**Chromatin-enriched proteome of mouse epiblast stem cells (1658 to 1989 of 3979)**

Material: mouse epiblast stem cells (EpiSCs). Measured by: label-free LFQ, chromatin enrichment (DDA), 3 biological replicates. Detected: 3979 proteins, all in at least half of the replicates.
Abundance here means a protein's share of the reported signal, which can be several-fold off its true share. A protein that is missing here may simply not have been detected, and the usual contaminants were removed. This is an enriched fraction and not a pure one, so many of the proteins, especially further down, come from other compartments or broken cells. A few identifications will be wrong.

1658. Dsg2 (Desmoglein-2) [O55111]  61 ppm
1659. Bacc1 (BPTF-associated chromatin complex component 1) [Q9DCT6]  61 ppm
1660. Rbm7 (RNA-binding protein 7) [Q9CQT2]  60 ppm
1661. Nsrp1 (Nuclear speckle splicing regulatory protein 1) [Q5NCR9]  60 ppm
1662. Cdc42bpb (Serine/threonine-protein kinase MRCK beta) [Q7TT50]  60 ppm
1663. Nmd3 (60S ribosomal export protein NMD3) [Q99L48]  60 ppm
1664. Pak2 (Serine/threonine-protein kinase PAK 2) [Q8CIN4]  60 ppm
1665. Mvd (Diphosphomevalonate decarboxylase) [Q99JF5]  60 ppm
1666. Eif3m (Eukaryotic translation initiation factor 3 subunit M) [Q99JX4]  60 ppm
1667. Snrpb2 (U2 small nuclear ribonucleoprotein B'') [Q9CQI7]  59 ppm
1668. Lrrc47 (Leucine-rich repeat-containing protein 47) [Q505F5]  59 ppm
1669. Ccdc86 (Coiled-coil domain-containing protein 86) [Q9JJ89]  59 ppm
1670. Sp1 (Transcription factor Sp1) [O89090]  59 ppm
1671. Rbm12b1 (RNA-binding protein 12B-A) [Q80YR9]  59 ppm
1672. Dhfr (Dihydrofolate reductase) [P00375]  59 ppm
1673. Urod (Uroporphyrinogen decarboxylase) [P70697]  59 ppm
1674. Nepro (Nucleolus and neural progenitor protein) [Q8R2U2]  59 ppm
1675. Nans (N-acetylneuraminate-9-phosphate synthase) [Q99J77]  59 ppm
1676. Kif1a (Kinesin-like protein KIF1A) [P33173]  59 ppm
1677. Ccn2 (CCN family member 2) [P29268]  59 ppm
1678. Ugdh (UDP-glucose 6-dehydrogenase) [O70475]  59 ppm
1679. Anapc2 (Anaphase-promoting complex subunit 2) [Q8BZQ7]  59 ppm
1680. Rabgap1 (Rab GTPase-activating protein 1) [A2AWA9]  58 ppm
1681. Skic8 (Superkiller complex protein 8) [Q9ERF3]  58 ppm
1682. Txlna (Alpha-taxilin) [Q6PAM1]  58 ppm
1683. Stat3 (Signal transducer and activator of transcription 3) [P42227]  58 ppm
1684. Upf2 (Regulator of nonsense transcripts 2) [A2AT37]  58 ppm
1685. Fblim1 (Filamin-binding LIM protein 1) [Q71FD7]  58 ppm
1686. Trim25 (E3 ubiquitin/ISG15 ligase TRIM25) [Q61510]  58 ppm
1687. Chek1 (Serine/threonine-protein kinase Chk1) [O35280]  58 ppm
1688. Rnaseh2b (Ribonuclease H2 subunit B) [Q80ZV0]  58 ppm
1689. Baz1a (Bromodomain adjacent to zinc finger domain protein 1A) [O88379]  58 ppm
1690. Elob (Elongin-B) [P62869]  58 ppm
1691. Uchl3 (Ubiquitin carboxyl-terminal hydrolase isozyme L3) [Q9JKB1]  58 ppm
1692. Ppp1cc (Serine/threonine-protein phosphatase PP1-gamma catalytic subunit) [P63087]  58 ppm
1693. Taf15 (TAF15 RNA polymerase II, TATA box binding protein (TBP)-associated factor) [Q8BQ46]  58 ppm
1694. Phf10 (PHD finger protein 10) [Q9D8M7]  58 ppm
1695. Irs2 (Insulin receptor substrate 2) [P81122]  58 ppm
1696. Rybp (RING1 and YY1-binding protein) [Q8CCI5]  58 ppm
1697. Asl (Argininosuccinate lyase) [Q91YI0]  58 ppm
1698. Gnb1 (Guanine nucleotide-binding protein G(I)/G(S)/G(T) subunit beta-1) [P62874]  57 ppm
1699. Dnaaf5 (Dynein axonemal assembly factor 5) [B9EJR8]  57 ppm
1700. Phldb2 (Pleckstrin homology-like domain family B member 2) [Q8K1N2]  57 ppm
1701. Sri (Sorcin) [Q6P069]  57 ppm
1702. Sall1 (Sal-like protein 1) [Q9ER74]  57 ppm
1703. Kntc1 (Kinetochore-associated protein 1) [Q8C3Y4]  57 ppm
1704. Rtf2 (Replication termination factor 2) [Q99K95]  57 ppm
1705. Eloc (Elongin-C) [P83940]  57 ppm
1706. Ehd1 (EH domain-containing protein 1) [Q9WVK4]  57 ppm
1707. Tnks1bp1 (182 kDa tankyrase-1-binding protein) [P58871]  57 ppm
1708. Cpne1 (Copine-1) [Q8C166]  57 ppm
1709. Ints5 (Integrator complex subunit 5) [Q8CHT3]  57 ppm
1710. Rnf114 (E3 ubiquitin-protein ligase RNF114) [Q9ET26]  57 ppm
1711. Ssr4 (Translocon-associated protein subunit delta) [Q62186]  57 ppm, found in 2 of 3
1712. Rdh11 (Retinol dehydrogenase 11) [Q9QYF1]  57 ppm
1713. Tbcd (Tubulin-specific chaperone D) [Q8BYA0]  57 ppm
1714. Zscan21 (Zinc finger and SCAN domain-containing protein 21) [Q07231]  57 ppm
1715. Cmss1 (Protein CMSS1) [Q9CZT6]  57 ppm
1716. Dock7 (Dedicator of cytokinesis protein 7) [Q8R1A4]  56 ppm
1717. Eml4 (Echinoderm microtubule-associated protein-like 4) [Q3UMY5]  56 ppm
1718. Ap1g1 (AP-1 complex subunit gamma-1) [P22892]  56 ppm
1719. Sec23a (Protein transport protein Sec23A) [Q01405]  56 ppm
1720. Cog4 (Conserved oligomeric Golgi complex subunit 4) [Q8R1U1]  56 ppm
1721. Terf2 (Telomeric repeat-binding factor 2) [O35144]  56 ppm
1722. Smarcc2 (SWI/SNF complex subunit SMARCC2) [Q6PDG5]  56 ppm
1723. Fhl1 (Four and a half LIM domains protein 1) [P97447]  56 ppm
1724. Ankhd1 (Ankyrin repeat and KH domain containing 1) [E9Q1M6]  56 ppm
1725. Mideas (Mitotic deacetylase associated SANT domain protein) [E9Q2I4]  56 ppm
1726. Kdm4c (Lysine-specific demethylase 4C) [Q8VCD7]  55 ppm
1727. Dnajc17 (DnaJ homolog subfamily C member 17) [Q91WT4]  55 ppm
1728. Phf14 (PHD finger protein 14) [Q9D4H9]  55 ppm
1729. Ttll12 (Tubulin--tyrosine ligase-like protein 12) [Q3UDE2]  55 ppm
1730. Phax (Phosphorylated adapter RNA export protein) [Q9JJT9]  55 ppm
1731. Tubb2a (Tubulin beta-2A chain) [Q7TMM9]  55 ppm
1732. Tlk2 (Serine/threonine-protein kinase tousled-like 2) [O55047]  55 ppm
1733. Cul4a (Cullin-4A) [Q3TCH7]  55 ppm
1734. Ints12 (Integrator complex subunit 12) [Q9D168]  55 ppm
1735. Nkap (NF-kappa-B-activating protein) [Q9D0F4]  55 ppm
1736. Saal1 (Protein SAAL1) [Q9D2C2]  55 ppm
1737. Trnt1 (CCA tRNA nucleotidyltransferase 1, mitochondrial) [Q8K1J6]  55 ppm
1738. Fam32a (Protein FAM32A) [Q9CR80]  55 ppm
1739. Phf23 (PHD finger protein 23) [Q8BSN5]  55 ppm
1740. Terf2ip (Telomeric repeat-binding factor 2-interacting protein 1) [Q91VL8]  55 ppm
1741. Etfb (Electron transfer flavoprotein subunit beta) [Q9DCW4]  55 ppm
1742. Snx2 (Sorting nexin-2) [Q9CWK8]  54 ppm
1743. Zpr1 (Zinc finger protein ZPR1) [Q62384]  54 ppm
1744. Exosc3 (Exosome complex component RRP40) [Q7TQK4]  54 ppm
1745. Kpna4 (Importin subunit alpha-3) [O35343]  54 ppm
1746. Golga5 (Golgin subfamily A member 5) [Q9QYE6]  54 ppm
1747. Rufy3 (Protein RUFY3) [Q9D394]  54 ppm, found in 2 of 3
1748. Edf1 (Endothelial differentiation-related factor 1) [Q9JMG1]  54 ppm
1749. Zw10 (Centromere/kinetochore protein zw10 homolog) [O54692]  54 ppm
1750. Gpd2 (Glycerol-3-phosphate dehydrogenase, mitochondrial) [Q64521]  54 ppm
1751. Afg2a (ATPase family gene 2 protein homolog A) [Q3UMC0]  54 ppm
1752. Setdb1 (Histone-lysine N-methyltransferase SETDB1) [O88974]  54 ppm
1753. Zfc3h1 (Zinc finger, C3H1-type containing) [B2RT41]  54 ppm
1754. Taf5l (TAF5-like RNA polymerase II p300/CBP-associated factor-associated factor 65 kDa subunit 5L) [Q91WQ5]  54 ppm
1755. Rab31/Rab22a (Ras-related protein Rab-31) [Q921E2]  54 ppm
1756. Patz1 (POZ (BTB) and AT hook-containing zinc finger 1) [Q5NBY9]  54 ppm
1757. Ppfia1 (Ppfia1 protein) [B2RXW8]  54 ppm
1758. Cdk2 (Cyclin-dependent kinase 2) [P97377]  54 ppm
1759. Zwint (Outer kinetochore KNL1 complex subunit ZWINT) [Q9CQU5]  53 ppm
1760. Aldh18a1 (Delta-1-pyrroline-5-carboxylate synthase) [Q9Z110]  53 ppm
1761. Arpc2 (Actin-related protein 2/3 complex subunit 2) [Q9CVB6]  53 ppm
1762. Rprd1a (Regulation of nuclear pre-mRNA domain-containing protein 1A) [Q8VDS4]  53 ppm
1763. Rpn2 (Dolichyl-diphosphooligosaccharide--protein glycosyltransferase subunit 2) [Q9DBG6]  53 ppm
1764. Dcaf8 (DDB1- and CUL4-associated factor 8) [Q8N7N5]  53 ppm
1765. Sec13 (Protein SEC13 homolog) [Q9D1M0]  53 ppm
1766. Mapre2 (Microtubule-associated protein RP/EB family member 2) [Q8R001]  53 ppm
1767. Csnk1e (Casein kinase I isoform epsilon) [Q9JMK2]  53 ppm
1768. Clta (Clathrin light chain A) [O08585]  53 ppm
1769. Atp5f1c (ATP synthase F(1) complex subunit gamma, mitochondrial) [Q91VR2]  53 ppm
1770. Smap (Small acidic protein) [Q9R0P4]  53 ppm
1771. Cth (Cystathionine gamma-lyase) [Q8VCN5]  53 ppm
1772. Mtcl1 (Microtubule cross-linking factor 1) [Q3UHU5]  53 ppm
1773. Pfkm (ATP-dependent 6-phosphofructokinase, muscle type) [P47857]  52 ppm
1774. Gle1 (mRNA export factor GLE1) [Q8R322]  52 ppm
1775. Atp6v1a (V-type proton ATPase catalytic subunit A) [P50516]  52 ppm
1776. Trip13 (Pachytene checkpoint protein 2 homolog) [Q3UA06]  52 ppm
1777. Elp2 (Elongator complex protein 2) [Q91WG4]  52 ppm
1778. Cfap20 (Cilia- and flagella-associated protein 20) [Q8BTU1]  52 ppm
1779. Chd1l (Chromodomain-helicase-DNA-binding protein 1-like) [Q9CXF7]  52 ppm
1780. Ppfibp1 (Liprin-beta-1) [Q8C8U0]  52 ppm
1781. Bbx (HMG box transcription factor BBX) [Q8VBW5]  52 ppm
1782. Dhcr7 (7-dehydrocholesterol reductase) [O88455]  52 ppm
1783. Kpna1 (Importin subunit alpha-5) [Q60960]  52 ppm
1784. Ap3b1 (AP-3 complex subunit beta-1) [Q9Z1T1]  52 ppm
1785. Hexim1 (Protein HEXIM1) [Q8R409]  52 ppm
1786. Ice2 (Little elongation complex subunit 2) [Q3UZ18]  52 ppm
1787. Dync1i2 (Cytoplasmic dynein 1 intermediate chain 2) [O88487]  52 ppm
1788. Dbn1 (Drebrin) [Q9QXS6]  52 ppm
1789. Lima1 (LIM domain and actin-binding protein 1) [Q9ERG0]  52 ppm
1790. Eif5 (Eukaryotic translation initiation factor 5) [P59325]  52 ppm
1791. Wac (WW domain-containing adapter protein with coiled-coil) [Q924H7]  52 ppm
1792. Uchl5 (Ubiquitin carboxyl-terminal hydrolase isozyme L5) [Q9WUP7]  51 ppm
1793. Polr2g (DNA-directed RNA polymerase II subunit RPB7) [P62488]  51 ppm
1794. Cyp51a1 (Lanosterol 14-alpha demethylase) [Q8K0C4]  51 ppm
1795. Med1 (Mediator of RNA polymerase II transcription subunit 1) [Q925J9]  51 ppm
1796. Nudcd1 (NudC domain-containing protein 1) [Q6PIP5]  51 ppm
1797. Rbm42 (RNA-binding protein 42) [Q91V81]  51 ppm
1798. Nsd2 (Histone-lysine N-methyltransferase NSD2) [Q8BVE8]  51 ppm
1799. Ythdf1 (YTH domain-containing family protein 1) [P59326]  51 ppm
1800. Esco2 (N-acetyltransferase ESCO2) [Q8CIB9]  51 ppm
1801. Sin3b (Paired amphipathic helix protein Sin3b) [Q62141]  51 ppm
1802. Mob1a/Mob1b (MOB kinase activator 1A) [Q921Y0]  51 ppm
1803. Chordc1 (Cysteine and histidine-rich domain-containing protein 1) [Q9D1P4]  51 ppm
1804. Ilkap (Integrin-linked kinase-associated serine/threonine phosphatase 2C) [Q8R0F6]  51 ppm
1805. Glud1 (Glutamate dehydrogenase 1, mitochondrial) [P26443]  51 ppm
1806. Pou2f1 (POU domain, class 2, transcription factor 1) [P25425]  51 ppm
1807. Blvrb (Flavin reductase (NADPH)) [Q923D2]  51 ppm
1808. Gemin4 (Gem (Nuclear organelle) associated protein 4) [Q6P6L6]  51 ppm
1809. Igbp1 (Immunoglobulin-binding protein 1) [Q61249]  51 ppm
1810. Dpp3 (Dipeptidyl peptidase 3) [Q99KK7]  51 ppm
1811. Ice1 (Little elongation complex subunit 1) [E9Q286]  51 ppm
1812. G6pdx (Glucose-6-phosphate 1-dehydrogenase X) [Q00612]  50 ppm
1813. Ncbp2 (Nuclear cap-binding protein subunit 2) [Q9CQ49]  50 ppm
1814. Ppp6r3 (Serine/threonine-protein phosphatase 6 regulatory subunit 3) [Q922D4]  50 ppm
1815. Herc4 (Probable E3 ubiquitin-protein ligase HERC4) [Q6PAV2]  50 ppm
1816. Psma5 (Proteasome subunit alpha type-5) [Q9Z2U1]  50 ppm
1817. Toe1 (Target of EGR1 protein 1) [Q9D2E2]  50 ppm
1818. Mmtag2 (Multiple myeloma tumor-associated protein 2 homolog) [Q99LX5]  50 ppm
1819. Obsl1 (Obscurin-like protein 1) [D3YYU8]  50 ppm
1820. Ankrd28 (Serine/threonine-protein phosphatase 6 regulatory ankyrin repeat subunit A) [Q505D1]  50 ppm
1821. Usp15 (Ubiquitin carboxyl-terminal hydrolase 15) [Q8R5H1]  50 ppm
1822. Ptprf (Receptor-type tyrosine-protein phosphatase F) [A2A8L5]  50 ppm
1823. Snrpf (Small nuclear ribonucleoprotein F) [P62307]  50 ppm
1824. Tdp2 (Tyrosyl-DNA phosphodiesterase 2) [Q9JJX7]  50 ppm
1825. Crkl (Crk-like protein) [P47941]  50 ppm
1826. Serpinb6 (Serpin B6) [Q60854]  50 ppm
1827. Cog1 (Conserved oligomeric Golgi complex subunit 1) [Q9Z160]  50 ppm
1828. Acsl3 (Fatty acid CoA ligase Acsl3) [Q9CZW4]  50 ppm
1829. Cmpk1 (UMP-CMP kinase) [Q9DBP5]  50 ppm
1830. Nsmce3 (Non-structural maintenance of chromosomes element 3 homolog) [Q9CPR8]  50 ppm
1831. Znf318 (Zinc finger protein 318) [Q99PP2]  50 ppm
1832. Nmral1 (NmrA-like family domain-containing protein 1) [Q8K2T1]  49 ppm
1833. Cbl (E3 ubiquitin-protein ligase CBL) [P22682]  49 ppm
1834. Rcor1 (REST corepressor 1) [Q8CFE3]  49 ppm
1835. Flii (Protein flightless-1 homolog) [Q9JJ28]  49 ppm
1836. Zfp217 (Zinc finger protein 217) [Q3U0X6]  49 ppm
1837. Dcaf1 (DDB1- and CUL4-associated factor 1) [Q80TR8]  49 ppm
1838. Ubn2 (Ubinuclein-2) [Q80WC1]  49 ppm
1839. Ubqln4 (Ubiquilin-4) [Q99NB8]  49 ppm
1840. Strn3 (Striatin-3) [Q9ERG2]  49 ppm
1841. L3mbtl2 (Lethal(3)malignant brain tumor-like protein 2) [P59178]  49 ppm
1842. Lap3 (Cytosol aminopeptidase) [Q9CPY7]  49 ppm
1843. Cdv3 (Protein CDV3) [Q4VAA2]  49 ppm
1844. Dgcr8 (Microprocessor complex subunit DGCR8) [Q9EQM6]  49 ppm
1845. Ldhb (L-lactate dehydrogenase B chain) [P16125]  49 ppm
1846. Mtf2 (Metal-response element-binding transcription factor 2) [Q02395]  49 ppm
1847. Jade3 (Protein Jade-3) [Q6IE82]  49 ppm
1848. Q3TQI7 (Splicing factor C9orf78 homolog)  49 ppm
1849. Pkp4 (Plakophilin-4) [Q68FH0]  49 ppm
1850. Tdp1 (Tyrosyl-DNA phosphodiesterase 1) [Q8BJ37]  49 ppm
1851. Lss (Lanosterol synthase) [Q8BLN5]  49 ppm
1852. Med12 (Mediator of RNA polymerase II transcription subunit 12) [A2AGH6]  49 ppm
1853. Fignl1 (Fidgetin-like protein 1) [Q8BPY9]  48 ppm
1854. Anxa5 (Annexin A5) [P48036]  48 ppm
1855. Sgpl1 (Sphingosine-1-phosphate lyase 1) [Q8R0X7]  48 ppm
1856. Syf2 (Pre-mRNA-splicing factor SYF2) [Q9D198]  48 ppm
1857. Paxip1 (PAX-interacting protein 1) [Q6NZQ4]  48 ppm
1858. Tcea3 (Transcription elongation factor A protein 3) [P23881]  48 ppm
1859. Sap30bp (SAP30-binding protein) [Q02614]  48 ppm
1860. Znf185 (Zinc finger protein 185) [Q62394]  48 ppm
1861. Metap1 (Methionine aminopeptidase 1) [Q8BP48]  48 ppm
1862. Znhit6 (Box C/D snoRNA protein 1) [Q3UFB2]  48 ppm
1863. Lypla2 (Acyl-protein thioesterase 2) [Q9WTL7]  48 ppm
1864. Exosc6 (Exosome complex component MTR3) [Q8BTW3]  48 ppm
1865. Stxbp2 (Syntaxin-binding protein 2) [Q64324]  48 ppm
1866. Psmd8 (26S proteasome non-ATPase regulatory subunit 8) [Q9CX56]  48 ppm
1867. Idh3a (Isocitrate dehydrogenase [NAD] subunit alpha, mitochondrial) [Q9D6R2]  48 ppm
1868. Acap2 (Arf-GAP with coiled-coil, ANK repeat and PH domain-containing protein 2) [Q6ZQK5]  48 ppm
1869. Creb1 (Cyclic AMP-responsive element-binding protein 1) [Q01147]  48 ppm
1870. Dmap1 (DNA methyltransferase 1-associated protein 1) [Q9JI44]  48 ppm
1871. Slc3a2 (Amino acid transporter heavy chain SLC3A2) [P10852]  48 ppm
1872. Mad2l1 (Mitotic spindle assembly checkpoint protein MAD2A) [Q9Z1B5]  48 ppm
1873. Nfrkb (Nuclear factor related to kappa-B-binding protein) [Q6PIJ4]  48 ppm
1874. Cenpc (Centromere protein C) [P49452]  47 ppm
1875. 2310022A10Rik (Uncharacterized protein C19orf47 homolog) [Q8R3Y5]  47 ppm
1876. Gsr (Glutathione reductase, mitochondrial) [P47791]  47 ppm
1877. Vac14 (Protein VAC14 homolog) [Q80WQ2]  47 ppm
1878. Rps24 (Small ribosomal subunit protein eS24) [P62849]  47 ppm
1879. Grb2 (Growth factor receptor-bound protein 2) [Q60631]  47 ppm
1880. Otud4 (OTU domain-containing protein 4) [B2RRE7]  47 ppm
1881. Txndc17 (Thioredoxin domain-containing protein 17) [Q9CQM5]  47 ppm
1882. Ufd1 (Ubiquitin recognition factor in ER-associated degradation protein 1) [P70362]  47 ppm
1883. Rrp36 (Ribosomal RNA processing protein 36 homolog) [Q3UFY0]  47 ppm
1884. Wbp4 (WW domain-binding protein 4) [Q61048]  46 ppm
1885. Yap1 (Transcriptional coactivator YAP1) [P46938]  46 ppm
1886. Anapc4 (Anaphase-promoting complex subunit 4) [Q91W96]  46 ppm
1887. Gstm2 (Glutathione S-transferase Mu 2) [P15626]  46 ppm
1888. Mms19 (MMS19 nucleotide excision repair protein homolog) [Q9D071]  46 ppm
1889. Adsl (Adenylosuccinate lyase) [P54822]  46 ppm
1890. Lad1 (Ladinin-1) [P57016]  46 ppm
1891. Myo1e (Unconventional myosin-Ie) [E9Q634]  46 ppm
1892. Rbm45 (RNA-binding protein 45) [Q8BHN5]  46 ppm
1893. Cndp2 (Cytosolic non-specific dipeptidase) [Q9D1A2]  46 ppm
1894. Senp1 (Sentrin-specific protease 1) [P59110]  46 ppm
1895. Dnpep (Aspartyl aminopeptidase) [Q9Z2W0]  46 ppm
1896. Pum1 (Pumilio homolog 1) [Q80U78]  46 ppm
1897. Sec61a1 (Protein transport protein Sec61 subunit alpha isoform 1) [P61620]  46 ppm
1898. Agfg1 (Arf-GAP domain and FG repeat-containing protein 1) [Q8K2K6]  46 ppm
1899. Bax (Apoptosis regulator BAX) [Q07813]  46 ppm
1900. Gbf1 (Golgi-specific brefeldin A-resistance guanine nucleotide exchange factor 1) [Q6DFZ1]  46 ppm
1901. Mrfap1 (MORF4 family-associated protein 1) [Q9CQL7]  46 ppm
1902. Brd8 (Bromodomain-containing protein 8) [Q8R3B7]  46 ppm
1903. Ddi2 (Protein DDI1 homolog 2) [A2ADY9]  46 ppm
1904. Vdac3 (Non-selective voltage-gated ion channel VDAC3) [Q60931]  46 ppm
1905. Myg1 (MYG1 exonuclease) [Q9JK81]  46 ppm
1906. Memo1 (Protein MEMO1) [Q91VH6]  46 ppm
1907. Pdcd5 (Programmed cell death protein 5) [P56812]  46 ppm
1908. Mia2 (Melanoma inhibitory activity protein 2) [Q91ZV0]  46 ppm
1909. Cdk4 (Cyclin-dependent kinase 4) [P30285]  46 ppm
1910. Tead1 (Transcriptional enhancer factor TEF-1) [P30051]  46 ppm
1911. Prmt7 (Protein arginine N-methyltransferase 7) [Q922X9]  46 ppm
1912. Cs (Citrate synthase, mitochondrial) [Q9CZU6]  45 ppm
1913. Grb10 (Growth factor receptor-bound protein 10) [Q60760]  45 ppm
1914. Ppie (Peptidyl-prolyl cis-trans isomerase E) [Q9QZH3]  45 ppm
1915. Polr2c (DNA-directed RNA polymerase II subunit RPB3) [P97760]  45 ppm
1916. Esrp1 (Epithelial splicing regulatory protein 1) [Q3US41]  45 ppm
1917. Arhgef18 (Rho guanine nucleotide exchange factor 18) [Q6P9R4]  45 ppm
1918. Mtpn (Myotrophin) [P62774]  45 ppm
1919. Hars1 (Histidine--tRNA ligase, cytoplasmic) [Q61035]  45 ppm
1920. Drg2 (Developmentally-regulated GTP-binding protein 2) [Q9QXB9]  45 ppm
1921. Ppp1r13l (RelA-associated inhibitor) [Q5I1X5]  45 ppm
1922. Hook1 (Protein Hook homolog 1) [Q8BIL5]  45 ppm
1923. Pygb (Glycogen phosphorylase, brain form) [Q8CI94]  45 ppm
1924. Sec23b (Protein transport protein Sec23B) [Q9D662]  45 ppm
1925. Pdha1 (Pyruvate dehydrogenase E1 component subunit alpha, somatic form, mitochondrial) [P35486]  45 ppm
1926. Clip1 (CAP-Gly domain-containing linker protein 1) [Q922J3]  45 ppm
1927. Pwwp3a (PWWP domain-containing DNA repair factor 3A) [Q6DID5]  45 ppm
1928. Rpl29 (Large ribosomal subunit protein eL29) [P47915]  45 ppm
1929. Mdh2 (Malate dehydrogenase, mitochondrial) [P08249]  45 ppm
1930. Dock11 (Dedicator of cytokinesis protein 11) [A2AF47]  45 ppm
1931. Nudt16l1 (Tudor-interacting repair regulator protein) [Q8VHN8]  45 ppm
1932. Oxsr1 (Serine/threonine-protein kinase OSR1) [Q6P9R2]  45 ppm
1933. Ints8 (Integrator complex subunit 8) [Q80V86]  45 ppm
1934. Crk (Adapter molecule crk) [Q64010]  45 ppm
1935. Ppib (Peptidyl-prolyl cis-trans isomerase B) [P24369]  45 ppm
1936. Nsun5 (28S rRNA (cytosine-C(5))-methyltransferase) [Q8K4F6]  44 ppm
1937. Pqbp1 (Polyglutamine-binding protein 1) [Q91VJ5]  44 ppm
1938. Bola2 (BolA-like protein 2) [Q8BGS2]  44 ppm
1939. Wars1 (Tryptophan--tRNA ligase, cytoplasmic) [P32921]  44 ppm
1940. Prune1 (Exopolyphosphatase PRUNE1) [Q8BIW1]  44 ppm
1941. Trim71 (E3 ubiquitin-protein ligase TRIM71) [Q1PSW8]  44 ppm
1942. Pin4 (Peptidyl-prolyl cis-trans isomerase NIMA-interacting 4) [Q9CWW6]  44 ppm
1943. Atp5po (ATP synthase peripheral stalk subunit OSCP, mitochondrial) [Q9DB20]  44 ppm
1944. Med24 (Mediator of RNA polymerase II transcription subunit 24) [Q99K74]  44 ppm
1945. Nap1l4 (Nucleosome assembly protein 1-like 4) [Q78ZA7]  44 ppm
1946. Arih2 (E3 ubiquitin-protein ligase ARIH2) [Q9Z1K6]  44 ppm
1947. Akap8l (A-kinase anchor protein 8-like) [Q9R0L7]  44 ppm
1948. Tox4 (TOX high mobility group box family member 4) [Q8BU11]  44 ppm
1949. Pms1 (PMS1 homolog 1, mismatch repair system component) [Q8K119]  44 ppm
1950. Cbfb (Core-binding factor subunit beta) [Q08024]  44 ppm
1951. Rlf (Rearranged L-myc fusion sequence) [A2A7F4]  44 ppm
1952. Med16 (Mediator of RNA polymerase II transcription subunit 16) [Q6PGF3]  44 ppm
1953. Chmp4b (Charged multivesicular body protein 4b) [Q9D8B3]  44 ppm
1954. Uaca (Uveal autoantigen with coiled-coil domains and ankyrin repeats) [Q8CGB3]  44 ppm
1955. Tiprl (TIP41-like protein) [Q8BH58]  44 ppm
1956. Stk24 (Serine/threonine-protein kinase 24) [Q99KH8]  44 ppm
1957. Llgl2 (LLGL scribble cell polarity complex component 2) [Q3TJ91]  44 ppm
1958. Adar (Double-stranded RNA-specific adenosine deaminase) [Q99MU3]  44 ppm
1959. Galk2 (N-acetylgalactosamine kinase) [Q68FH4]  44 ppm
1960. Mtor (Serine/threonine-protein kinase mTOR) [Q9JLN9]  43 ppm
1961. Hjurp (Holliday junction recognition protein) [Q6PG16]  43 ppm
1962. Vps29 (Vacuolar protein sorting-associated protein 29) [Q9QZ88]  43 ppm
1963. Dcps (m7GpppX diphosphatase) [Q9DAR7]  43 ppm
1964. Fdft1 (Squalene synthase) [P53798]  43 ppm
1965. Hsd17b10 (3-hydroxyacyl-CoA dehydrogenase type-2) [O08756]  43 ppm
1966. Plcg2 (1-phosphatidylinositol 4,5-bisphosphate phosphodiesterase gamma-2) [Q8CIH5]  43 ppm
1967. Sh3bp4 (SH3 domain-binding protein 4) [Q921I6]  43 ppm
1968. Rreb1 (Ras-responsive element-binding protein 1) [Q3UH06]  43 ppm
1969. Brd1 (Bromodomain-containing protein 1) [G5E8P1]  43 ppm
1970. Pkn2 (Serine/threonine-protein kinase N2) [Q8BWW9]  43 ppm
1971. Arid4b (AT-rich interactive domain-containing protein 4B) [A2CG63]  43 ppm
1972. Cdk5rap2 (CDK5 regulatory subunit-associated protein 2) [Q8K389]  43 ppm
1973. Coro7 (Coronin-7) [Q9D2V7]  43 ppm
1974. Kdm4a (Lysine-specific demethylase 4A) [Q8BW72]  43 ppm
1975. Pakap (PALM2-AKAP2 fusion protein) [O54931]  43 ppm
1976. Ajuba (LIM domain-containing protein ajuba) [Q91XC0]  43 ppm
1977. Snap47 (Synaptosomal-associated protein 47) [Q8R570]  43 ppm
1978. Suds3 (Sin3 histone deacetylase corepressor complex component SDS3) [Q8BR65]  43 ppm
1979. Usp11 (Ubiquitin carboxyl-terminal hydrolase 11) [Q99K46]  42 ppm
1980. Gapvd1 (GTPase-activating protein and VPS9 domain-containing protein 1) [Q6PAR5]  42 ppm
1981. Ppa1 (Inorganic pyrophosphatase) [Q9D819]  42 ppm
1982. Rfx1 (MHC class II regulatory factor RFX1) [P48377]  42 ppm
1983. Cd2ap (CD2-associated protein) [Q9JLQ0]  42 ppm
1984. Nek9 (Serine/threonine-protein kinase Nek9) [Q8K1R7]  42 ppm
1985. Mapk14 (Mitogen-activated protein kinase 14) [P47811]  42 ppm
1986. Vps36 (Vacuolar protein-sorting-associated protein 36) [Q91XD6]  42 ppm
1987. Lancl2 (LanC-like protein 2) [Q9JJK2]  42 ppm
1988. Zic3/Zic1 (Zinc finger protein ZIC 3) [Q62521]  42 ppm
1989. Nae1 (NEDD8-activating enzyme E1 regulatory subunit) [Q8VBW6]  42 ppm